N,N-Dimethylhexadecylamine

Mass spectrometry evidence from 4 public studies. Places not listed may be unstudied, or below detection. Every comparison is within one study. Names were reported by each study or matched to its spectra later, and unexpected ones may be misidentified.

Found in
• head (Drosophila melanogaster) | 1 study
• cultured cells (Eggerthella lenta) | 1 study
• cultured cells (Fusobacterium nucleatum) | 1 study
• feces (Homo sapiens) | 1 study
• CD4+ T cells (Mus musculus) | 1 study